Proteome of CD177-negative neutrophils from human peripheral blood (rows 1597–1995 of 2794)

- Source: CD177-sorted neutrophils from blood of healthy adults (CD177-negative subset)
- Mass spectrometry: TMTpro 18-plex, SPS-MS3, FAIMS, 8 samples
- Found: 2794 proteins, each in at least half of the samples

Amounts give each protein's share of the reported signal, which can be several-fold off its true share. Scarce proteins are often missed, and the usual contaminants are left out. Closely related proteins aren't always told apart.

| Rank | Gene name | Abundance (ppm) |
| --- | --- | --- |
| 1597 | CNPY2 | 110 |
| 1598 | SPTLC1 | 110 |
| 1599 | TBC1D5 | 110 |
| 1600 | TBC1D24 | 110 |
| 1601 | VDAC2 | 110 |
| 1602 | LPGAT1 | 110 |
| 1603 | RAB33A | 110 |
| 1604 | KDELR2 | 110 |
| 1605 | CLEC12A | 110 |
| 1606 | VPS16 | 110 |
| 1607 | PCNA | 110 |
| 1608 | CYBC1 | 110 |
| 1609 | EFL1 | 110 |
| 1610 | ACO2 | 110 |
| 1611 | ABCE1 | 110 |
| 1612 | LRPPRC | 110 |
| 1613 | FPGT | 110 |
| 1614 | SDHB | 110 |
| 1615 | ALDH6A1 | 110 |
| 1616 | ACADS | 110 |
| 1617 | CFD | 110 |
| 1618 | PLAUR | 110 |
| 1619 | EXOC2 | 110 |
| 1620 | CEACAM1 | 110 |
| 1621 | PLA2G4A | 110 |
| 1622 | DGKZ | 110 |
| 1623 | RICTOR | 110 |
| 1624 | NCLN | 110 |
| 1625 | DCTN2 | 110 |
| 1626 | DRAP1 | 110 |
| 1627 | SSRP1 | 110 |
| 1628 | SF3B5 | 110 |
| 1629 | PPP5C | 110 |
| 1630 | PIK3CB | 110 |
| 1631 | LRRFIP1 | 110 |
| 1632 | HECTD3 | 110 |
| 1633 | POLR2D | 110 |
| 1634 | CCDC22 | 110 |
| 1635 | GOLGA7 | 110 |
| 1636 | RRM2B | 110 |
| 1637 | AGA | 110 |
| 1638 | PFDN2 | 110 |
| 1639 | EPDR1 | 110 |
| 1640 | GCLC | 110 |
| 1641 | EIPR1 | 110 |
| 1642 | ARHGAP17 | 110 |
| 1643 | NDUFA12 | 110 |
| 1644 | EEFSEC | 110 |
| 1645 | CD14 | 110 |
| 1646 | ALG3 | 110 |
| 1647 | RPL21 | 110 |
| 1648 | ADRM1 | 110 |
| 1649 | COLGALT1 | 110 |
| 1650 | COMMD4 | 110 |
| 1651 | RAB4B | 110 |
| 1652 | NAA15 | 110 |
| 1653 | IFIT3 | 110 |
| 1654 | NARS1 | 110 |
| 1655 | RPS6KA5 | 110 |
| 1656 | GMPPB | 110 |
| 1657 | RASA1 | 110 |
| 1658 | LCMT1 | 110 |
| 1659 | TGFBR1 | 110 |
| 1660 | FUNDC2 | 110 |
| 1661 | RAB37 | 110 |
| 1662 | ADGRG3 | 110 |
| 1663 | RECQL | 110 |
| 1664 | HNRNPH2 | 100 |
| 1665 | OSBP | 100 |
| 1666 | RRAGC | 100 |
| 1667 | ADPRS | 100 |
| 1668 | PHGDH | 100 |
| 1669 | INPP5K | 100 |
| 1670 | PRPSAP1 | 100 |
| 1671 | LYPLAL1 | 100 |
| 1672 | SUCLG1 | 100 |
| 1673 | SHFL | 100 |
| 1674 | RALBP1 | 100 |
| 1675 | PPP2R2A | 100 |
| 1676 | ACOT8 | 100 |
| 1677 | CACYBP | 100 |
| 1678 | VRK3 | 100 |
| 1679 | RBBP4 | 100 |
| 1680 | VPS36 | 100 |
| 1681 | IFIT2 | 100 |
| 1682 | GBP1 | 100 |
| 1683 | ARHGAP26 | 100 |
| 1684 | ISY1 | 100 |
| 1685 | SEPTIN5 | 100 |
| 1686 | TBCD | 100 |
| 1687 | RPS14 | 100 |
| 1688 | PTER | 100 |
| 1689 | IARS2 | 100 |
| 1690 | ARRDC1 | 100 |
| 1691 | TRAPPC11 | 100 |
| 1692 | SERPINB6 | 100 |
| 1693 | NDUFB10 | 100 |
| 1694 | NDUFB3 | 100 |
| 1695 | EWSR1 | 100 |
| 1696 | LEMD2 | 100 |
| 1697 | TMC8 | 99 |
| 1698 | RAB19 | 99 |
| 1699 | C1RL | 99 |
| 1700 | DDX42 | 99 |
| 1701 | FADD | 99 |
| 1702 | ZFYVE1 | 98 |
| 1703 | GLA | 98 |
| 1704 | SURF4 | 98 |
| 1705 | PPP4C | 98 |
| 1706 | KHSRP | 98 |
| 1707 | SLC30A7 | 98 |
| 1708 | LCP2 | 98 |
| 1709 | MON2 | 98 |
| 1710 | LMAN2L | 98 |
| 1711 | RIC8A | 98 |
| 1712 | NEK7 | 98 |
| 1713 | MOB2 | 98 |
| 1714 | WIPI2 | 98 |
| 1715 | CHP1 | 97 |
| 1716 | SUMO3 | 97 |
| 1717 | CMPK1 | 97 |
| 1718 | RNASEH2B | 97 |
| 1719 | RB1 | 97 |
| 1720 | PHB2 | 97 |
| 1721 | GOLGA2 | 97 |
| 1722 | ABI1 | 97 |
| 1723 | RANBP3 | 97 |
| 1724 | TNPO2 | 97 |
| 1725 | RHOB | 97 |
| 1726 | DTX3L | 96 |
| 1727 | FBXO6 | 96 |
| 1728 | TNFAIP6 | 96 |
| 1729 | ANO6 | 96 |
| 1730 | PACS1 | 96 |
| 1731 | SUCLA2 | 96 |
| 1732 | RPL13A | 96 |
| 1733 | CRYBG1 | 96 |
| 1734 | TGOLN2 | 96 |
| 1735 | CEBPE | 96 |
| 1736 | SYNGR2 | 95 |
| 1737 | RPL28 | 95 |
| 1738 | STAMBP | 95 |
| 1739 | SEC24A | 95 |
| 1740 | SELL | 95 |
| 1741 | PICALM | 95 |
| 1742 | NUDT16L1 | 95 |
| 1743 | EIF2S3 | 95 |
| 1744 | PPP3CA | 95 |
| 1745 | ESYT2 | 95 |
| 1746 | SGTA | 94 |
| 1747 | SYVN1 | 94 |
| 1748 | TRAPPC9 | 94 |
| 1749 | IL18 | 94 |
| 1750 | TFEB | 94 |
| 1751 | GMDS | 94 |
| 1752 | PPIL1 | 94 |
| 1753 | CEACAM6 | 93 |
| 1754 | SEC23IP | 93 |
| 1755 | KCTD12 | 93 |
| 1756 | CTSZ | 93 |
| 1757 | PUF60 | 92 |
| 1758 | CD48 | 92 |
| 1759 | SPPL2A | 92 |
| 1760 | ACOT1 | 92 |
| 1761 | RPL8 | 92 |
| 1762 | OSBPL2 | 91 |
| 1763 | GMPS | 91 |
| 1764 | VMA12 | 91 |
| 1765 | XRCC1 | 91 |
| 1766 | CDIPT | 91 |
| 1767 | PIGT | 91 |
| 1768 | CEP97 | 91 |
| 1769 | DERPC | 91 |
| 1770 | COPS6 | 90 |
| 1771 | DIS3 | 90 |
| 1772 | PDZD8 | 90 |
| 1773 | MSH3 | 90 |
| 1774 | LCLAT1 | 90 |
| 1775 | CISD1 | 90 |
| 1776 | SLC17A5 | 89 |
| 1777 | TBC1D10C | 89 |
| 1778 | CD200R1 | 89 |
| 1779 | H1-2 | 89 |
| 1780 | TBC1D2 | 89 |
| 1781 | LILRA3 | 89 |
| 1782 | DCXR | 89 |
| 1783 | RIGI | 88 |
| 1784 | VPS39 | 88 |
| 1785 | NSDHL | 88 |
| 1786 | ENOPH1 | 88 |
| 1787 | CHID1 | 88 |
| 1788 | BRI3BP | 88 |
| 1789 | WDR91 | 88 |
| 1790 | AZGP1 | 88 |
| 1791 | POGLUT3 | 88 |
| 1792 | AGPAT2 | 88 |
| 1793 | EFR3A | 88 |
| 1794 | PLEKHA2 | 87 |
| 1795 | KIAA0930 | 87 |
| 1796 | AGO4 | 87 |
| 1797 | PPP4R1 | 87 |
| 1798 | CDC5L | 87 |
| 1799 | SEPHS2 | 87 |
| 1800 | BRAF | 87 |
| 1801 | VPS37B | 86 |
| 1802 | RBP7 | 86 |
| 1803 | HNRNPF | 86 |
| 1804 | SARNP | 86 |
| 1805 | LRRC40 | 86 |
| 1806 | XRN2 | 86 |
| 1807 | IGHG3 | 86 |
| 1808 | UCHL5 | 86 |
| 1809 | TFIP11 | 86 |
| 1810 | UBE3C | 86 |
| 1811 | ACTL6A | 85 |
| 1812 | TMED2 | 85 |
| 1813 | TUBGCP2 | 85 |
| 1814 | RPL17 | 85 |
| 1815 | PSMD10 | 85 |
| 1816 | EIF6 | 85 |
| 1817 | APOL2 | 85 |
| 1818 | BIRC6 | 85 |
| 1819 | S1PR4 | 85 |
| 1820 | RPS21 | 84 |
| 1821 | SEC16A | 84 |
| 1822 | PITPNB | 84 |
| 1823 | TMBIM1 | 84 |
| 1824 | PSME4 | 84 |
| 1825 | IGLL5 | 84 |
| 1826 | WDR26 | 84 |
| 1827 | OSBPL1A | 83 |
| 1828 | PTBP1 | 83 |
| 1829 | OGFRL1 | 83 |
| 1830 | PHKG2 | 82 |
| 1831 | PRAF2 | 82 |
| 1832 | SNX3 | 82 |
| 1833 | PM20D2 | 82 |
| 1834 | AFM | 82 |
| 1835 | CYC1 | 81 |
| 1836 | RGS19 | 81 |
| 1837 | GABPA | 81 |
| 1838 | TP53I3 | 81 |
| 1839 | IGHV3-7 | 81 |
| 1840 | GPAT3 | 81 |
| 1841 | ARL8B | 81 |
| 1842 | CLN5 | 81 |
| 1843 | RNASEL | 80 |
| 1844 | OPLAH | 80 |
| 1845 | HBD | 80 |
| 1846 | TFAM | 80 |
| 1847 | ARHGAP30 | 80 |
| 1848 | MLYCD | 80 |
| 1849 | TAF15 | 80 |
| 1850 | POLR2L | 80 |
| 1851 | LRCH4 | 80 |
| 1852 | SCRN1 | 80 |
| 1853 | RETN | 80 |
| 1854 | KBTBD11 | 80 |
| 1855 | PFDN6 | 80 |
| 1856 | CLEC4A | 79 |
| 1857 | ACSL3 | 79 |
| 1858 | FAM98B | 79 |
| 1859 | CYTH1 | 79 |
| 1860 | C17orf75 | 79 |
| 1861 | MEFV | 79 |
| 1862 | APP | 79 |
| 1863 | NUDT1 | 78 |
| 1864 | SMC4 | 78 |
| 1865 | MACF1 | 78 |
| 1866 | DDOST | 78 |
| 1867 | ACO1 | 78 |
| 1868 | ACAD8 | 78 |
| 1869 | SNRPD1 | 78 |
| 1870 | MLKL | 78 |
| 1871 | UCHL3 | 78 |
| 1872 | PPP1CB | 78 |
| 1873 | NAPG | 78 |
| 1874 | CDK5 | 78 |
| 1875 | GALNT2 | 77 |
| 1876 | CMIP | 77 |
| 1877 | RAF1 | 77 |
| 1878 | PPP1R18 | 77 |
| 1879 | CLTA | 77 |
| 1880 | MBOAT7 | 77 |
| 1881 | MAPKAPK2 | 77 |
| 1882 | WDFY3 | 77 |
| 1883 | PGM2L1 | 77 |
| 1884 | RRAGA | 77 |
| 1885 | FKBP1A | 77 |
| 1886 | RBM8A | 76 |
| 1887 | CTSB | 76 |
| 1888 | HDGFL2 | 76 |
| 1889 | BRK1 | 76 |
| 1890 | PDIA5 | 76 |
| 1891 | LPL | 76 |
| 1892 | HMGB2 | 76 |
| 1893 | EED | 76 |
| 1894 | INTS4 | 76 |
| 1895 | NOP56 | 76 |
| 1896 | LIPE | 76 |
| 1897 | AGFG1 | 75 |
| 1898 | PECR | 75 |
| 1899 | TREM1 | 75 |
| 1900 | CFH | 75 |
| 1901 | SCFD1 | 75 |
| 1902 | NECAP2 | 75 |
| 1903 | SPATA2 | 75 |
| 1904 | RPS6KA2 | 75 |
| 1905 | ITM2B | 74 |
| 1906 | PIK3CG | 74 |
| 1907 | GOLPH3 | 74 |
| 1908 | MIX23 | 74 |
| 1909 | TM9SF4 | 74 |
| 1910 | PDLIM5 | 74 |
| 1911 | PSIP1 | 74 |
| 1912 | LACTB2 | 74 |
| 1913 | CCZ1B | 74 |
| 1914 | PFKP | 74 |
| 1915 | POLR2B | 74 |
| 1916 | GALNT7 | 74 |
| 1917 | TIMM44 | 74 |
| 1918 | RPL6 | 74 |
| 1919 | FKBP2 | 73 |
| 1920 | NT5DC1 | 73 |
| 1921 | ARMH3 | 73 |
| 1922 | PSTPIP2 | 73 |
| 1923 | CYLD | 73 |
| 1924 | RNF167 | 73 |
| 1925 | PPP1R21 | 73 |
| 1926 | KPNA1 | 73 |
| 1927 | PIK3R1 | 72 |
| 1928 | ARHGEF2 | 72 |
| 1929 | WAPL | 72 |
| 1930 | PMPCA | 72 |
| 1931 | DCK | 72 |
| 1932 | HIBCH | 72 |
| 1933 | SMARCE1 | 72 |
| 1934 | MRE11 | 72 |
| 1935 | SAFB | 72 |
| 1936 | CBX3 | 72 |
| 1937 | ATP5PO | 72 |
| 1938 | CZIB | 72 |
| 1939 | PRMT1 | 72 |
| 1940 | SLC25A5 | 71 |
| 1941 | ADPGK | 71 |
| 1942 | MBOAT2 | 71 |
| 1943 | STRN3 | 71 |
| 1944 | MLEC | 71 |
| 1945 | MAX | 71 |
| 1946 | TRAPPC5 | 71 |
| 1947 | P2RX1 | 71 |
| 1948 | TSC2 | 71 |
| 1949 | PRG2 | 71 |
| 1950 | CARS2 | 71 |
| 1951 | ICA1 | 71 |
| 1952 | UMPS | 70 |
| 1953 | TRRAP | 70 |
| 1954 | FBL | 70 |
| 1955 | CMBL | 70 |
| 1956 | SP110 | 70 |
| 1957 | NFYC | 70 |
| 1958 | DNAJC5 | 70 |
| 1959 | CD58 | 69 |
| 1960 | DENND4B | 69 |
| 1961 | PREB | 69 |
| 1962 | CHMP1B | 69 |
| 1963 | BAG1 | 69 |
| 1964 | NUP88 | 69 |
| 1965 | IKZF1 | 69 |
| 1966 | ELOB | 69 |
| 1967 | PSPH | 68 |
| 1968 | PPP6R2 | 68 |
| 1969 | IGHV3-30 | 68 |
| 1970 | STK26 | 68 |
| 1971 | COX5A | 68 |
| 1972 | CHTOP | 68 |
| 1973 | MTMR6 | 68 |
| 1974 | CLCN7 | 68 |
| 1975 | NEDD9 | 68 |
| 1976 | PIGS | 67 |
| 1977 | ATP13A2 | 67 |
| 1978 | LEMD3 | 67 |
| 1979 | EXOC4 | 67 |
| 1980 | PLIN3 | 67 |
| 1981 | ALG5 | 67 |
| 1982 | NHLRC2 | 67 |
| 1983 | PPM1H | 67 |
| 1984 | PLCB3 | 67 |
| 1985 | VPS13A | 66 |
| 1986 | TLR8 | 66 |
| 1987 | POR | 66 |
| 1988 | TMEM209 | 66 |
| 1989 | CSF3R | 66 |
| 1990 | CSTF1 | 66 |
| 1991 | ALG2 | 66 |
| 1992 | ZNF787 | 66 |
| 1993 | DHX15 | 66 |
| 1994 | MIEN1 | 66 |
| 1995 | PPIL3 | 65 |